BAG6, Large proline-rich protein BAG6, Macaca fascicularis

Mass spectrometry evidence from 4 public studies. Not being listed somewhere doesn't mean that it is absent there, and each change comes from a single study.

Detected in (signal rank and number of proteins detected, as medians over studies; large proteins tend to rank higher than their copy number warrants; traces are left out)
- cerebral cortex  no. 1000 of 5300 (1 study)
- sperm  no. 540 of 1500 (1 study)
- spinal cord  no. 1100 of 5200 (1 study)
- liver  no. 1700 of 4300 (1 study)

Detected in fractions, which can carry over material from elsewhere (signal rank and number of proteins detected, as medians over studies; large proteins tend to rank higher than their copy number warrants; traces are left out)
- cerebral cortex, synaptosomes  no. 1100 of 7900 (1 study)